Paracoccidioides brasiliensis PADG_04718 2-methylcitrate dehydratase

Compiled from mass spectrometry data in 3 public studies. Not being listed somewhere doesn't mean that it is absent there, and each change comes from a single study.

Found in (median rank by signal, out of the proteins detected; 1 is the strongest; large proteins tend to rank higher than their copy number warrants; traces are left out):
cultured cells: rank 16 of 1000 (2 studies, 9 to 23)
yeast cells: rank 19 of 1200 (1 study)

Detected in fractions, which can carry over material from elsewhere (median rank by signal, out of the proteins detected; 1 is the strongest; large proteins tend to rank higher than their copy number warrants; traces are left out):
cultured cells, extracellular vesicles: rank 120 of 660 (1 study)